Vps25, Vacuolar protein-sorting-associated protein 25, Drosophila melanogaster

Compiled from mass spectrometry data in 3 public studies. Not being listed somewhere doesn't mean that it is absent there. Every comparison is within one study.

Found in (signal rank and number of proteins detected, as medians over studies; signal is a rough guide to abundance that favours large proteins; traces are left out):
  S2R+ cells | no. 1500 of 4200 (1 study)
  testis | no. 3700 of 5700 (1 study)

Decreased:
  P. entomophila infection (16 h) vs uninfected — dissected guts of adult female Drosophila melanogaster — 1.9x (n=5)
  Fl(2)d knockdown vs lacZ control knockdown — Drosophila S2R+ cells — 1.8x (n=4)